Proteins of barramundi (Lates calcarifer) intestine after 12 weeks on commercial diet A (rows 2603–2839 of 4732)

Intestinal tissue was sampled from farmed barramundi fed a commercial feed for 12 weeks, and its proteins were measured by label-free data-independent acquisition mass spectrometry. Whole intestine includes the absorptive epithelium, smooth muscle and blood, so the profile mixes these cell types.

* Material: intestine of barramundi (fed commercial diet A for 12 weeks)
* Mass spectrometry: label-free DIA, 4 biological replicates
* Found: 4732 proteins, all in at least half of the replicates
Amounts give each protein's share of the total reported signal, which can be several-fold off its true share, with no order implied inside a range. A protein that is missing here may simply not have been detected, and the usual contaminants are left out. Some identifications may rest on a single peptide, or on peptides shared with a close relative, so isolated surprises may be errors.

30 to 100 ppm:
* A0A4W6BTM3 – Leucine rich repeat containing 40
* A0A4W6BTN2 – NADP-dependent oxidoreductase domain-containing protein
* A0A4W6C1A4 – MICOS complex subunit
* A0A4W6C5E8 – Peptidase S1 domain-containing protein
* A0A4W6CBI0 – SWI/SNF related, matrix associated, actin dependent regulator of chromatin subfamily c member 2
* A0A4W6CCM8 – Pyrroline-5-carboxylate reductase (EC 1.5.1.2)
* A0A4W6CF55 – Nucleoporin 214
* A0A4W6CFH0 – Ig-like domain-containing protein
* A0A4W6CI67 – Protoporphyrinogen oxidase (EC 1.3.3.4)
* A0A4W6CPW4 – Chemokine interleukin-8-like domain-containing protein
* A0A4W6CTG3 – Signal transducer and activator of transcription
* A0A4W6CYG0 – Thrombospondin-like N-terminal domain-containing protein
* A0A4W6CZ09 – Sorbin and SH3 domain containing 1
* A0A4W6CZ53 – E1 ubiquitin-activating enzyme
* A0A4W6D246 – Regulator of microtubule dynamics protein 2 (Protein FAM82A1)
* A0A4W6D598 – Ig-like domain-containing protein
* A0A4W6D5Y4 – Ig-like domain-containing protein
* A0A4W6DG98 – NACHT domain-containing protein
* A0A4W6DL01 – C-type lectin domain-containing protein
* A0A4W6DL17 – Apoptosis inducing factor mitochondria associated 4
* A0A4W6DQB5 – VWFA domain-containing protein
* A0A4W6E0E9 – NACHT domain-containing protein
* A0A4W6EFQ0 – RNA helicase (EC 3.6.4.13)
* A0A4W6EKZ5 – FYVE, RhoGEF and PH domain containing 3
* A0A4W6EZ92 – Ig-like domain-containing protein
* A0A4W6F4B6 – Gamma-glutamyltransferase YwrD
* A0A4W6FAX2 – Leucine-rich repeats and calponin homology (CH) domain containing 3
* A0A4W6FF28 – Myosin IG
* A0A4W6FIT9 – Heat shock protein family A (Hsp70) member 12A.2
* A0A4W6FJ58 – Tripartite motif containing 35-13
* A0A4W6FK42 – Fructose-1,6-bisphosphatase 1 (EC 3.1.3.11) (D-fructose-1,6-bisphosphate 1-phosphohydrolase 1) (Liver FBPase)
* A0A4W6FKB9 – Sushi domain-containing protein
* A0A4W6FSV4 – Uncharacterized protein
* A0A4W6FT04 – Formiminotransferase cyclodeaminase N-terminal like 1
* A0A4W6FVN3 – Calcium-transporting ATPase (EC 7.2.2.10)
* A0A4W6G349 – Chemokine (C-C motif) ligand 25b
* A0A4W6G3H1 – Si:dkey-172h23.2
* A0A4W6G869 – Si:dkey-11m19.5
* A0A4W6G8L1 – Macro domain-containing protein
* A0A4W6GCR7 – Peptidase S1 domain-containing protein
* ACSL4 – long-chain-fatty-acid--CoA ligase (EC 6.2.1.3)
* acsl6 – Arachidonate--CoA ligase (EC 6.2.1.15) (EC 6.2.1.3)
* ADSS2 – Adenylosuccinate synthetase isozyme 2
* AGO4 – Argonaute RISC component 4
* AGXT2 – Alanine--glyoxylate aminotransferase 2, mitochondrial
* AIF1 – Allograft inflammatory factor 1
* AK4P3 – GTP:AMP phosphotransferase AK3, mitochondrial (EC 2.7.4.10) (Adenylate kinase 3) (AK 3)
* ALG5 – dolichyl-phosphate beta-glucosyltransferase (EC 2.4.1.117)
* ANP32E – Acidic leucine-rich nuclear phosphoprotein 32 family member
* AP1G2 – AP-1 complex subunit gamma
* AP3M1 – AP-3 complex subunit mu-1
* APMAP – Adipocyte plasma membrane-associated protein
* AQP1 – Aquaporin 1a (Colton blood group), tandem duplicate 1
* AQR – Aquarius intron-binding spliceosomal factor
* ARHGEF16 – Rho guanine nucleotide exchange factor (GEF) 16
* ARSD – Arylsulfatase D
* ASNA1 – Guided entry of tail-anchored proteins factor 3, ATPase
* ATP5PF – ATP synthase-coupling factor 6, mitochondrial (ATP synthase peripheral stalk subunit F6)
* ATP6V0A1 – V-type proton ATPase subunit a
* BCAS2 – Pre-mRNA-splicing factor SPF27
* CAVIN2 – Caveolae associated protein 2b
* CBL – E3 ubiquitin-protein ligase CBL (EC 2.3.2.27)
* CERS2 – Ceramide synthase 2
* CHPT1 – Cholinephosphotransferase 1 (EC 2.7.8.2) (Diacylglycerol cholinephosphotransferase 1)
* CIAO1 – Probable cytosolic iron-sulfur protein assembly protein CIAO1 (WD repeat-containing protein 39)
* CISD2 – CDGSH iron-sulfur domain-containing protein 2
* ckap4 – Cytoskeleton associated protein 4
* CLASP2 – Cytoplasmic linker associated protein 2
* COPS7A – COP9 constitutive photomorphogenic homolog subunit 7A
* COQ3 – Ubiquinone biosynthesis O-methyltransferase, mitochondrial
* CORO1B – Coronin
* COX7A2L – Cytochrome c oxidase subunit 7A2 like
* CRABP1 – Cellular retinoic acid binding protein 1a
* CTNNB1 – Catenin beta-1 (Beta-catenin)
* CYTH1 – Cytohesin 1a
* DCTN3 – Dynactin 3 (p22)
* DDI1 – DNA-damage inducible protein 2
* dennd10 – DENN domain containing 10
* DERL1 – Derlin
* DIS3 – DIS3 homolog, exosome endoribonuclease and 3'-5' exoribonuclease
* DOCK5 – Dedicator of cytokinesis 5
* EDC4 – Enhancer of mRNA-decapping protein 4
* EFEMP2 – EGF containing fibulin extracellular matrix protein 2a
* EIF2B5 – Translation initiation factor eIF2B subunit epsilon (eIF2B GDP-GTP exchange factor subunit epsilon)
* EMC6 – ER membrane protein complex subunit 6 (Transmembrane protein 93)
* EPX – Myeloid-specific peroxidase
* ERBIN – Erbb2 interacting protein
* ERGIC1 – Endoplasmic reticulum-Golgi intermediate compartment protein
* ERH – Enhancer of rudimentary homolog
* ERLIN2 – ER lipid raft associated 2
* FAH – Fumarylacetoacetase (EC 3.7.1.2) (Fumarylacetoacetate hydrolase)
* FAHD1 – Acylpyruvase FAHD1, mitochondrial (EC 3.7.1.5) (EC 4.1.1.112) (Fumarylacetoacetate hydrolase domain-containing protein 1) (Oxaloacetate decarboxylase)
* FAM162A – Family with sequence similarity 162 member A
* FKBP8 – peptidylprolyl isomerase (EC 5.2.1.8)
* FLAD1 – FAD synthase (EC 2.7.7.2) (FAD pyrophosphorylase) (FMN adenylyltransferase) (Flavin adenine dinucleotide synthase)
* GALM – Aldose 1-epimerase (EC 5.1.3.3)
* GALT – Galactose-1-phosphate uridylyltransferase (EC 2.7.7.12)
* GHITM – Growth hormone inducible transmembrane protein
* GIPC2 – GIPC PDZ domain containing family, member 2
* GIT2 – G protein-coupled receptor kinase interacting ArfGAP 2a
* GOLGA4 – Golgin A4
* GPC1 – Glypican-1
* grsf1 – G-rich RNA sequence binding factor 1
* HDHD5 – Haloacid dehalogenase like hydrolase domain containing 5
* HECTD3 – HECT domain containing 3
* HMBS – hydroxymethylbilane synthase (EC 2.5.1.61) (Hydroxymethylbilane synthase)
* HMOX1 – Heme oxygenase (EC 1.14.14.18)
* HNRNPA3 – Heterogeneous nuclear ribonucleoprotein A3
* hpda – 4-hydroxyphenylpyruvate dioxygenase
* HTT – Huntingtin
* HYCC1 – Hyccin PI4KA lipid kinase complex subunit 1
* igsf8 – Immunoglobulin superfamily, member 8
* IPO4 – Importin 4
* ITPR2 – Inositol 1,4,5-trisphosphate receptor
* JAK1 – Tyrosine-protein kinase (EC 2.7.10.2)
* KSR2 – Kinase suppressor of ras 2
* LBR – Delta(14)-sterol reductase LBR
* LOC108875185 – Glycine cleavage system H protein
* LOC108876941 – UDP-glucuronosyltransferase (EC 2.4.1.17)
* LOC108877402 – Torsin-1A-interacting protein 1/2 AAA+ activator domain-containing protein
* LOC108881470 – Ras homolog, mTORC1 binding like 1
* LOC108882392 – AIG1-type G domain-containing protein
* LOC108884499 – Polypyrimidine tract binding protein 2b
* LOC108885978 – RRM domain-containing protein
* LOC108889091 – Transmembrane protein 176
* LOC108890252 – C1q domain-containing protein
* LOC108890629 – Cytochrome b5 type B
* LOC108893209 – Fibronectin type-III domain-containing protein
* LOC108896042 – E3 ubiquitin-protein ligase TRIM39-like
* LOC108896941 – Solute carrier family 23 member 1
* LOC108900013 – Fatty acid synthase 2
* LOC108902742 – Ig-like domain-containing protein
* LSM1 – U6 snRNA-associated Sm-like protein LSm1
* LSM3 – U6 snRNA-associated Sm-like protein LSm3
* LSM7 – LSM7 homolog, U6 small nuclear RNA and mRNA degradation associated
* LUC7L – LUC7-like (S. cerevisiae)
* LY75 – Lymphocyte antigen 75
* LYZ – lysozyme (EC 3.2.1.17)
* map2k4b – mitogen-activated protein kinase kinase (EC 2.7.12.2)
* MAPK14 – mitogen-activated protein kinase (EC 2.7.11.24)
* MAPKAPK2 – MAPK activated protein kinase 2
* MAT2B – Methionine adenosyltransferase 2 subunit beta (Methionine adenosyltransferase II beta)
* MCM4 – DNA replication licensing factor MCM4 (EC 3.6.4.12)
* MMAB – Metabolism of cobalamin associated B
* MPC1 – Mitochondrial pyruvate carrier
* mpped2a – Metallophosphoesterase domain containing 2a
* MRC2 – Mannose receptor C type 2
* MRPL22 – Large ribosomal subunit protein uL22m (39S ribosomal protein L22, mitochondrial)
* MRPS15 – Small ribosomal subunit protein uS15m (28S ribosomal protein S15, mitochondrial)
* MRTO4 – Ribosome assembly factor mrt4
* MSI2 – Musashi RNA-binding protein 2a
* MTMR10 – Myotubularin related protein 10
* MYO18A – Myosin XVIIIA
* NAXD – ATP-dependent (S)-NAD(P)H-hydrate dehydratase (EC 4.2.1.93) (ATP-dependent NAD(P)HX dehydratase)
* ND4 – NADH-ubiquinone oxidoreductase chain 4 (EC 7.1.1.2)
* NDUFA8 – NADH dehydrogenase [ubiquinone] 1 alpha subcomplex subunit 8
* NPC2 – NPC intracellular cholesterol transporter 2 (Epididymal secretory protein E1)
* NUBP2 – Nucleotide binding protein 2 (MinD homolog, E. coli)
* ODR4 – Protein odr-4 homolog
* OSBP – Oxysterol-binding protein
* OSGEP – N(6)-L-threonylcarbamoyladenine synthase (EC 2.3.1.234) (N6-L-threonylcarbamoyladenine synthase)
* OTUB1 – Ubiquitin thioesterase (EC 3.4.19.12)
* PACS1 – Phosphofurin acidic cluster sorting protein 1a
* PAF1 – RNA polymerase II-associated factor 1 homolog
* PAK1IP1 – PAK1 interacting protein 1
* PCMT1 – Protein-L-isoaspartate O-methyltransferase (EC 2.1.1.77)
* PCYT1B – choline-phosphate cytidylyltransferase (EC 2.7.7.15)
* PDHX – Dihydrolipoamide acetyltransferase component of pyruvate dehydrogenase complex (EC 2.3.1.-)
* PDLIM1 – PDZ and LIM domain 1 (elfin)
* PFDN4 – Prefoldin subunit 4
* PIK3R1 – Phosphatidylinositol 3-kinase regulatory subunit alpha (Phosphatidylinositol 3-kinase 85 kDa regulatory subunit alpha)
* PISD – Phosphatidylserine decarboxylase proenzyme, mitochondrial (EC 4.1.1.65)
* PITPNC1 – Phosphatidylinositol transfer protein cytoplasmic 1
* plvapa – Plasmalemma vesicle associated protein a
* PLXNB2 – Plexin b2a, tandem duplicate 1
* POLR2A – DNA-directed RNA polymerase subunit (EC 2.7.7.6)
* PPFIBP1 – PPFIA binding protein 1b
* PPID – peptidylprolyl isomerase (EC 5.2.1.8)
* PPME1 – Protein phosphatase methylesterase 1 (PME-1) (EC 3.1.1.-)
* ppp2r5ca – Serine/threonine protein phosphatase 2A regulatory subunit
* PPP3R1 – Protein phosphatase 3, regulatory subunit B, alpha a
* PRPF40A – PRP40 pre-mRNA processing factor 40 homolog A
* PRPF6 – Pre-mRNA-processing factor 6 (PRP6 homolog) (U5 snRNP-associated 102 kDa protein)
* PRPSAP1 – Phosphoribosyl pyrophosphate synthetase associated protein 1
* PRUNE1 – Prune exopolyphosphatase
* ptcd3 – Small ribosomal subunit protein mS39
* PTK2B – non-specific protein-tyrosine kinase (EC 2.7.10.2)
* PTK7 – Protein tyrosine kinase 7 (inactive)
* PTS – 6-pyruvoyl tetrahydrobiopterin synthase (EC 4.2.3.12)
* RAB27A – small monomeric GTPase (EC 3.6.5.2)
* RABGGTA – Geranylgeranyl transferase type-2 subunit alpha (EC 2.5.1.60) (Geranylgeranyl transferase type II subunit alpha)
* RAD21 – RAD21 cohesin complex component a
* RANBP3 – RAN binding protein 3b
* rdh1 – Retinol dehydrogenase 1
* RELCH – RAB11 binding and LisH domain, coiled-coil and HEAT repeat containing
* RP2 – Protein XRP2
* RPE – Ribulose-phosphate 3-epimerase (EC 5.1.3.1)
* RTCA – RNA 3'-terminal phosphate cyclase (EC 6.5.1.4) (RNA terminal phosphate cyclase domain-containing protein 1)
* SCYL2 – SCY1 like pseudokinase 2
* sdhc – Succinate dehydrogenase cytochrome b560 subunit, mitochondrial
* SEC24B – SEC24 homolog B, COPII coat complex component
* SEPHS1 – Selenide, water dikinase 1 (EC 2.7.9.3) (Selenium donor protein 1) (Selenophosphate synthase 1)
* SEPTIN9 – Septin 9a
* serpina10b – Serpin domain-containing protein
* SF3A1 – Splicing factor 3a, subunit 1
* SF3A3 – Splicing factor 3a, subunit 3
* SGPP1 – Sphingosine-1-phosphate phosphatase 1
* SGTA – Small glutamine rich tetratricopeptide repeat co-chaperone alpha
* SH3GLB1 – Endophilin-B1 (SH3 domain-containing GRB2-like protein B1)
* SLC44A2 – Choline transporter-like protein
* SMAD2 – Mothers against decapentaplegic homolog (MAD homolog) (Mothers against DPP homolog) (SMAD family member)
* SNX6 – Sorting nexin
* SPTB – Spectrin beta chain
* SRP19 – Signal recognition particle 19 kDa protein
* srsf5a – Serine and arginine rich splicing factor 5a
* SSR3 – Translocon-associated protein subunit gamma (Signal sequence receptor subunit gamma)
* STARD10 – StAR-related lipid transfer (START) domain containing 10
* STRN3 – Striatin, calmodulin binding protein 3
* STT3B – dolichyl-diphosphooligosaccharide--protein glycotransferase (EC 2.4.99.18)
* SUPT5H – Transcription elongation factor SPT5
* tapbpl – Ig-like domain-containing protein
* TBCD – Tubulin-specific chaperone D
* TLE3 – TLE family member 3, transcriptional corepressor
* TMT1A – Methyltransferase like 7A
* TPPP2 – Tubulin polymerization-promoting protein family member 3
* TRABD – TraB domain containing
* trim35-28 – Tripartite motif containing 35-28
* unm_hu7910 – Aspartate beta-hydroxylase
* UTP4 – UTP4 small subunit processome component
* VPS36 – Vacuolar protein-sorting-associated protein 36 (ESCRT-II complex subunit VPS36)
* VPS45 – Vacuolar protein sorting 45 homolog
* WDR11 – WD repeat domain 11
* WDR43 – WD repeat domain 43
* XPO7 – Exportin 7
* XRCC5 – X-ray repair cross-complementing protein 5 (EC 3.6.4.-)
* XRN2 – 5'-3' exoribonuclease (EC 3.1.13.-)
* ZNF207 – Zinc finger protein 207, b